GF14C, 14-3-3-like protein C in Glycine max [Q96452]

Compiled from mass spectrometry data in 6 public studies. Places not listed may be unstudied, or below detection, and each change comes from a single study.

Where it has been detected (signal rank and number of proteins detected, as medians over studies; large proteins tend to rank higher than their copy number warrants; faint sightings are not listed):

- root | no. 600 of 5500 (1 study)
- alternative protein food | no. 620 of 4300 (1 study)
- seed | no. 760 of 3500 (1 study)
- leaf (Glycine max with Tetranychus urticae) | no. 580 of 840 (1 study)
- leaf | no. 830 of 1400 (2 studies, 540 to 1100)
- radicle | no. 1300 of 3100 (1 study)